CG8475 (Probable phosphorylase b kinase regulatory subunit beta) in Drosophila melanogaster

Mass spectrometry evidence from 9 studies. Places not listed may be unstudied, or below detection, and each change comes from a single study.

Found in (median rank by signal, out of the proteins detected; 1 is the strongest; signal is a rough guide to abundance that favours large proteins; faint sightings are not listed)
  whole body	#1300 of 3100 (3 studies, 1100 to 2000)
  S2R+ cells	#1600 of 4200 (1 study)
  head	#2000 of 5300 (3 studies, 2000 to 2300)
  flight muscle	#1300 of 2200 (1 study)

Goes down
  adult female Drosophila melanogaster at day 4 | Lsp2 RNAi vs lacZ RNAi control | 1.7× (n=6)

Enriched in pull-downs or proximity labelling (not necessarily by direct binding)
  NeutrAvidin pull-downs of biotinylated proteins from fat body of Drosophila melanogaster larvae 6 h after wing imaginal disc ablation | cytosolic V5-TurboID vs lacZ without TurboID | quantified only in cytosolic V5-TurboID (n=3)